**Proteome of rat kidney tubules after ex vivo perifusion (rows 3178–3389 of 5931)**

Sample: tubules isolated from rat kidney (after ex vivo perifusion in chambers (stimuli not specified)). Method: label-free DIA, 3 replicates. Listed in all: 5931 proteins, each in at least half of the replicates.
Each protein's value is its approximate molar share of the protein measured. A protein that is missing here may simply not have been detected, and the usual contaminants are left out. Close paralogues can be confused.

| gene | protein name | amount (ppm) | detected in |
| --- | --- | --- | --- |
| Syne2 | Spectrin repeat containing nuclear envelope protein 2 | 6.7 | 3/3 |
| Atp13a3 | Polyamine-transporting ATPase 13A3 | 6.7 | 2/3 |
| Abhd12 | Lysophosphatidylserine lipase ABHD12 | 6.7 | 3/3 |
| Entpd2 | Ectonucleoside triphosphate diphosphohydrolase 2 | 6.7 | 3/3 |
| Ivns1abp | Influenza virus NS1A binding protein | 6.7 | 3/3 |
| Nup62 | Nuclear pore glycoprotein p62 | 6.7 | 3/3 |
| Nectin2 | Nectin cell adhesion molecule 2 | 6.7 | 3/3 |
| C17h5orf24 | Similar to RIKEN cDNA B230219D22 | 6.7 | 3/3 |
| Rbm10 | RNA-binding protein 10 | 6.7 | 3/3 |
| Acot7 | Cytosolic acyl coenzyme A thioester hydrolase | 6.7 | 3/3 |
| Utp18 | UTP18 small subunit processome component | 6.6 | 3/3 |
| Atg3 | Ubiquitin-like-conjugating enzyme ATG3 | 6.6 | 3/3 |
| Hcfc1 | Host cell factor 1 | 6.6 | 3/3 |
| Tmem88 | Transmembrane protein 88 | 6.6 | 3/3 |
| Ceacam1 | Cell adhesion molecule CEACAM1 | 6.6 | 3/3 |
| Pnpla6 | Patatin-like phospholipase domain containing 6 | 6.6 | 3/3 |
| Bcl7c | BAF chromatin remodeling complex subunit BCL7C | 6.6 | 3/3 |
| Sestd1 | SEC14 and spectrin domain containing 1 | 6.6 | 3/3 |
| Pdlim2 | PDZ and LIM domain protein 2 | 6.6 | 3/3 |
| Nfkb2 | Nuclear factor kappa B subunit 2 | 6.6 | 3/3 |
| Ppp2r1b | Serine/threonine-protein phosphatase 2A 65 kDa regulatory subunit A beta isoform | 6.6 | 3/3 |
| Mtmr9 | Myotubularin related protein 9 | 6.6 | 3/3 |
| Naalad2 | N-acetylated alpha-linked acidic dipeptidase 2 | 6.6 | 3/3 |
| Ufd1 | Ubiquitin recognition factor in ER-associated degradation protein 1 | 6.6 | 3/3 |
| Cds2 | Phosphatidate cytidylyltransferase 2 | 6.6 | 3/3 |
| Snx30 | Sorting nexin-30 | 6.5 | 3/3 |
| Mul1 | RING-type E3 ubiquitin transferase | 6.5 | 3/3 |
| Smtn | Smoothelin | 6.5 | 3/3 |
| Vps37c | VPS37C subunit of ESCRT-I | 6.5 | 3/3 |
| Plcb3 | 1-phosphatidylinositol 4,5-bisphosphate phosphodiesterase beta-3 | 6.5 | 3/3 |
| Cdc42ep1 | Cdc42 effector protein 1 | 6.5 | 3/3 |
| Rela | RELA proto-oncogene, NF-kB subunit | 6.5 | 3/3 |
| Cnn1 | Calponin-1 | 6.5 | 3/3 |
| P3h1 | Prolyl 3-hydroxylase 1 | 6.5 | 3/3 |
| Pde12 | 2',5'-phosphodiesterase 12 | 6.5 | 3/3 |
| Ttll12 | Tubulin tyrosine ligase like 12 | 6.5 | 3/3 |
| Map3k5 | mitogen-activated protein kinase kinase kinase | 6.5 | 3/3 |
| Metap1 | Methionine aminopeptidase | 6.5 | 3/3 |
| Eipr1 | EARP and GARP complex-interacting protein 1 | 6.5 | 3/3 |
| Gucy1b1 | Guanylate cyclase soluble subunit beta-1 | 6.5 | 3/3 |
| Pex26 | Peroxisomal biogenesis factor 26 | 6.5 | 3/3 |
| Gpaa1 | Glycosylphosphatidylinositol anchor attachment 1 | 6.4 | 3/3 |
| Antkmt | Adenine nucleotide translocase lysine methyltransferase | 6.4 | 3/3 |
| Jpt2 | Jupiter microtubule associated homolog 2 | 6.4 | 3/3 |
| Prmt1 | Protein arginine N-methyltransferase 1 | 6.4 | 3/3 |
| Dnajb4 | DnaJ heat shock protein family (Hsp40) member B4 | 6.4 | 3/3 |
| Ccdc141 | Coiled-coil domain-containing protein 141 | 6.4 | 3/3 |
| Stx16 | Syntaxin 16 | 6.4 | 3/3 |
| Lpgat1 | Lysophosphatidylglycerol acyltransferase 1 | 6.4 | 3/3 |
| Nrdc | Nardilysin | 6.4 | 3/3 |
| Nudt13 | NAD(+) diphosphatase | 6.4 | 3/3 |
| Gbf1 | Golgi brefeldin A resistant guanine nucleotide exchange factor 1 | 6.4 | 3/3 |
| Galnt11 | Polypeptide N-acetylgalactosaminyltransferase 11 | 6.4 | 3/3 |
| Ccdc124 | Coiled-coil domain containing 124 | 6.4 | 3/3 |
| Slc1a1 | Excitatory amino acid transporter 3 | 6.4 | 3/3 |
| Pnkd | PNKD metallo-beta-lactamase domain containing | 6.4 | 3/3 |
| Pkp4 | Plakophilin 4 | 6.4 | 3/3 |
| Tomm20 | Mitochondrial import receptor subunit TOM20 homolog | 6.4 | 2/3 |
| Yipf5 | Protein YIPF5 | 6.4 | 3/3 |
| Atxn2l | Ataxin 2-like | 6.3 | 3/3 |
| Irf2bp2 | Interferon regulatory factor 2 binding protein 2 | 6.3 | 3/3 |
| Exoc5 | Exocyst complex component 5 | 6.3 | 3/3 |
| Pml | PML nuclear body scaffold | 6.3 | 3/3 |
| Slc2a5 | Solute carrier family 2, facilitated glucose transporter member 5 | 6.3 | 3/3 |
| Pard3b | Par-3 family cell polarity regulator beta | 6.3 | 3/3 |
| Arfgef3 | ARFGEF family member 3 | 6.3 | 3/3 |
| Rae1 | mRNA export factor | 6.3 | 3/3 |
| Acsl4 | Long-chain-fatty-acid--CoA ligase 4 | 6.3 | 3/3 |
| Kpna4 | Karyopherin subunit alpha 4 | 6.3 | 3/3 |
| Ogfod3 | 2-oxoglutarate and iron-dependent oxygenase domain-containing protein 3 | 6.3 | 3/3 |
| Wdr82 | WD repeat domain 82 | 6.3 | 3/3 |
| Mertk | Tyrosine-protein kinase Mer | 6.3 | 3/3 |
| Mt-co1 | Cytochrome c oxidase subunit 1 | 6.3 | 2/3 |
| Wfs1 | Wolframin ER transmembrane glycoprotein | 6.3 | 3/3 |
| Nae1 | NEDD8-activating enzyme E1 regulatory subunit | 6.2 | 3/3 |
| Polr2a | DNA-directed RNA polymerase subunit | 6.2 | 3/3 |
| Camlg | Guided entry of tail-anchored proteins factor CAMLG | 6.2 | 3/3 |
| Mospd2 | Motile sperm domain containing 2 | 6.2 | 3/3 |
| Slfn5 | Schlafen family member 5 | 6.2 | 3/3 |
| Fads1 | Acyl-CoA (8-3)-desaturase | 6.2 | 3/3 |
| Nox4 | NADPH oxidase 4 | 6.2 | 3/3 |
| Hycc2 | Hyccin PI4KA lipid kinase complex subunit 2 | 6.2 | 3/3 |
| Ppil3 | Peptidyl-prolyl cis-trans isomerase-like 3 | 6.2 | 3/3 |
| Lzts3 | Leucine zipper putative tumor suppressor 3 | 6.2 | 3/3 |
| Mt-atp6 | ATP synthase F(0) complex subunit a | 6.2 | 3/3 |
| Pxk | PX domain-containing protein kinase-like protein | 6.2 | 3/3 |
| Dnaja4 | DnaJ (Hsp40) homolog, subfamily A, member 4 | 6.2 | 3/3 |
| Lrrc8a | Volume-regulated anion channel subunit LRRC8A | 6.2 | 3/3 |
| Slc16a7 | Monocarboxylate transporter 2 | 6.2 | 2/3 |
| Arhgef12 | Rho guanine nucleotide exchange factor 12 | 6.1 | 3/3 |
| Rap1gds1 | Rap1 GTPase-GDP dissociation stimulator 1 | 6.1 | 3/3 |
| Dhx30 | ATP-dependent RNA helicase DHX30 | 6.1 | 3/3 |
| Slc27a1 | Long-chain fatty acid transport protein 1 | 6.1 | 3/3 |
| Mob2 | MOB kinase activator 2 | 6.1 | 3/3 |
| Efl1 | Elongation factor like GTPase 1 | 6.1 | 3/3 |
| Srrm2 | Serine/arginine repetitive matrix 2 | 6.1 | 3/3 |
| Gmds | GDP-mannose 4,6-dehydratase | 6.1 | 3/3 |
| Ndfip1 | NEDD4 family-interacting protein 1 | 6.1 | 3/3 |
| Ranbp3 | RAN binding protein 3 | 6.1 | 3/3 |
| Lsm4 | U6 snRNA-associated Sm-like protein LSm4 | 6.1 | 3/3 |
| Celf1 | CUGBP Elav-like family member 1 | 6.1 | 3/3 |
| Pank4 | 4'-phosphopantetheine phosphatase | 6.1 | 3/3 |
| Gimap1 | GTPase, IMAP family member 1 | 6.1 | 3/3 |
| Camk2g | Calcium/calmodulin-dependent protein kinase type II subunit gamma | 6 | 3/3 |
| Ubqln1 | Ubiquilin-1 | 6 | 3/3 |
| Abhd6 | Monoacylglycerol lipase ABHD6 | 6 | 3/3 |
| Plscr1 | Phospholipid scramblase 1 | 6 | 2/3 |
| Arhgef6 | Rho guanine nucleotide exchange factor 6 | 6 | 3/3 |
| Gtf2b | Transcription initiation factor IIB | 6 | 3/3 |
| Kank2 | KN motif and ankyrin repeat domain-containing protein 2 | 6 | 3/3 |
| Nek9 | non-specific serine/threonine protein kinase | 6 | 3/3 |
| Gadd45gip1 | Large ribosomal subunit protein mL64 | 6 | 3/3 |
| Afg1l | AFG1-like ATPase | 6 | 3/3 |
| Elp1 | Elongator complex protein 1 | 6 | 3/3 |
| Gramd4 | GRAM domain containing 4 | 6 | 3/3 |
| Mdp1 | Magnesium-dependent phosphatase 1 | 6 | 3/3 |
| Eif2b1 | Translation initiation factor eIF2B subunit alpha | 6 | 3/3 |
| Poglut1 | Protein O-glucosyltransferase 1 | 6 | 3/3 |
| Selenop | Selenoprotein P | 6 | 2/3 |
| Wdfy3 | WD repeat and FYVE domain containing 3 | 6 | 3/3 |
| Commd5 | COMM domain-containing protein 5 | 5.9 | 3/3 |
| Rab2b | RAB2B, member RAS oncogene family | 5.9 | 3/3 |
| C10h5orf15 | Similar to human chromosome 5 open reading frame 15 | 5.9 | 3/3 |
| Dhrs7 | Dehydrogenase/reductase 7 | 5.9 | 3/3 |
| Ufsp2 | Ufm1-specific protease 2 | 5.9 | 3/3 |
| Abcf3 | ATP-binding cassette sub-family F member 3 | 5.9 | 3/3 |
| Hdhd2 | Haloacid dehalogenase-like hydrolase domain-containing protein 2 | 5.9 | 3/3 |
| Flii | FLII, actin remodeling protein | 5.9 | 3/3 |
| Nisch | Nischarin | 5.9 | 3/3 |
| Rnf20 | E3 ubiquitin protein ligase | 5.9 | 3/3 |
| Fam50a | Family with sequence similarity 50, member A | 5.9 | 3/3 |
| Slc51b | Solute carrier family 51 subunit beta | 5.9 | 2/3 |
| Sf3a2 | Splicing factor 3A subunit 2 | 5.9 | 3/3 |
| Pex14 | Peroxisomal membrane protein PEX14 | 5.9 | 3/3 |
| Stat5b | Signal transducer and activator of transcription 5B | 5.9 | 3/3 |
| Rdh10 | Retinol dehydrogenase 10 | 5.9 | 3/3 |
| Gamt | Guanidinoacetate N-methyltransferase | 5.9 | 3/3 |
| Gapvd1 | GTPase activating protein and VPS9 domains 1 | 5.9 | 3/3 |
| Eva1b | Eva-1 homolog B | 5.9 | 3/3 |
| Cwc15 | Spliceosome-associated protein CWC15 homolog | 5.9 | 3/3 |
| Wipi1 | WD repeat domain, phosphoinositide interacting 1 | 5.8 | 3/3 |
| Use1 | Vesicle transport protein USE1 | 5.8 | 3/3 |
| Mtm1 | Myotubularin | 5.8 | 3/3 |
| Tmem72 | Transmembrane protein 72 | 5.8 | 3/3 |
| Osgep | tRNA N6-adenosine threonylcarbamoyltransferase | 5.8 | 3/3 |
| Tbc1d10b | TBC1 domain family, member 10b | 5.8 | 3/3 |
| Trmu | Mitochondrial tRNA-specific 2-thiouridylase 1 | 5.8 | 3/3 |
| Acp5 | Tartrate-resistant acid phosphatase type 5 | 5.8 | 3/3 |
| Coro1a | Coronin-1A | 5.8 | 3/3 |
| Abcg3l3 | ATP-binding cassette, subfamily G (WHITE), member 3-like 3 | 5.8 | 3/3 |
| Skic2 | SKI2 subunit of superkiller complex | 5.8 | 3/3 |
| Cyrib | CYFIP related Rac1 interactor B | 5.8 | 3/3 |
| Amdhd2 | N-acetylglucosamine-6-phosphate deacetylase | 5.8 | 3/3 |
| Trip4 | Thyroid hormone receptor interactor 4 | 5.8 | 2/3 |
| Cyp51a1 | Lanosterol 14-alpha demethylase | 5.8 | 3/3 |
| Stub1 | E3 ubiquitin-protein ligase CHIP | 5.8 | 3/3 |
| Dctn5 | Dynactin subunit 5 | 5.8 | 3/3 |
| Nemf | Nuclear export mediator factor | 5.8 | 3/3 |
| Cavin3 | Caveolae-associated protein 3 | 5.7 | 3/3 |
| Rpia | ribose-5-phosphate isomerase | 5.7 | 3/3 |
| Snw1 | SNW domain-containing protein 1 | 5.7 | 3/3 |
| Hdgfl3 | Hepatoma-derived growth factor-related protein 3 | 5.7 | 3/3 |
| Dcps | m7GpppX diphosphatase | 5.7 | 3/3 |
| Vps51 | Vacuolar protein sorting-associated protein 51 homolog | 5.7 | 3/3 |
| Wdr18 | WD repeat-containing protein 18 | 5.7 | 3/3 |
| Slc7a9 | b(0,+)-type amino acid transporter 1 | 5.7 | 3/3 |
| Cyp20a1 | Cytochrome P450 20A1 | 5.7 | 3/3 |
| Ctbp2 | C-terminal-binding protein 2 | 5.7 | 3/3 |
| Slc22a22 | Solute carrier family 22 member 22 | 5.7 | 3/3 |
| Ndrg2 | Protein NDRG2 | 5.7 | 3/3 |
| Hs2st1 | Heparan sulfate 2-O-sulfotransferase 1 | 5.7 | 3/3 |
| Pcmtd1 | Protein-L-isoaspartate O-methyltransferase domain-containing protein 1 | 5.7 | 3/3 |
| Baz1b | Bromodomain adjacent to zinc finger domain, 1B | 5.7 | 3/3 |
| Plbd2 | Putative phospholipase B-like 2 | 5.7 | 3/3 |
| Clcc1 | Chloride channel CLIC-like protein 1 | 5.7 | 3/3 |
| Lmtk2 | Lemur tyrosine kinase 2 | 5.7 | 3/3 |
| Prep | Prolyl endopeptidase | 5.7 | 3/3 |
| Stx6 | Syntaxin-6 | 5.7 | 3/3 |
| Nup133 | Nucleoporin 133 | 5.6 | 3/3 |
| Aars2 | Alanine--tRNA ligase, mitochondrial | 5.6 | 3/3 |
| Enah | ENAH, actin regulator | 5.6 | 3/3 |
| Hip1r | Huntingtin interacting protein 1 related | 5.6 | 3/3 |
| Mtor | Serine/threonine-protein kinase mTOR | 5.6 | 3/3 |
| Nup205 | Nucleoporin 205 | 5.6 | 3/3 |
| Ogt | UDP-N-acetylglucosamine--peptide N-acetylglucosaminyltransferase 110 kDa subunit | 5.6 | 3/3 |
| Vps52 | Vacuolar protein sorting-associated protein 52 homolog | 5.6 | 3/3 |
| Pcnp | PEST proteolytic signal-containing nuclear protein | 5.6 | 3/3 |
| Eif2b4 | Translation initiation factor eIF2B subunit delta | 5.6 | 3/3 |
| Pnkp | Polynucleotide kinase 3'-phosphatase | 5.6 | 3/3 |
| Cfhr2l1 | Cfh protein | 5.6 | 3/3 |
| Eif2ak2 | Interferon-induced, double-stranded RNA-activated protein kinase | 5.6 | 3/3 |
| Isyna1 | Inositol-3-phosphate synthase 1 | 5.6 | 3/3 |
| Mrpl35 | Large ribosomal subunit protein bL35m | 5.6 | 2/3 |
| Itprid2 | ITPR interacting domain containing 2 | 5.6 | 3/3 |
| Epm2aip1 | EPM2A interacting protein 1 | 5.6 | 3/3 |
| Hspa14 | Heat shock 70 kDa protein 14 | 5.6 | 3/3 |
| Opa3 | Outer mitochondrial membrane lipid metabolism regulator OPA3 | 5.6 | 3/3 |
| Tmem120a | Transmembrane protein 120A | 5.6 | 3/3 |
| Dnajc7 | DnaJ heat shock protein family (Hsp40) member C7 | 5.6 | 3/3 |
| Pdp1 | [Pyruvate dehydrogenase [acetyl-transferring]]-phosphatase 1, mitochondrial | 5.6 | 3/3 |
| Pex5 | Peroxisomal targeting signal 1 receptor | 5.6 | 3/3 |
| Cdkn1b | Cyclin-dependent kinase inhibitor 1B | 5.6 | 3/3 |
| Scrib | Scribble planar cell polarity protein | 5.6 | 3/3 |
| Vps26c | VPS26 endosomal protein sorting factor C | 5.6 | 3/3 |
| Plrg1 | Pleiotropic regulator 1 | 5.6 | 3/3 |
| Pofut2 | GDP-fucose protein O-fucosyltransferase 2 | 5.5 | 3/3 |
| Ptpra | Receptor-type tyrosine-protein phosphatase alpha | 5.5 | 3/3 |
| Prpf31 | U4/U6 small nuclear ribonucleoprotein Prp31 | 5.5 | 3/3 |
| Ttc39b | Tetratricopeptide repeat protein 39B | 5.5 | 3/3 |
| Upp1 | Uridine phosphorylase | 5.5 | 3/3 |
| Tmtc3 | dolichyl-phosphate-mannose--protein mannosyltransferase | 5.5 | 3/3 |
| Spg21 | Maspardin | 5.5 | 3/3 |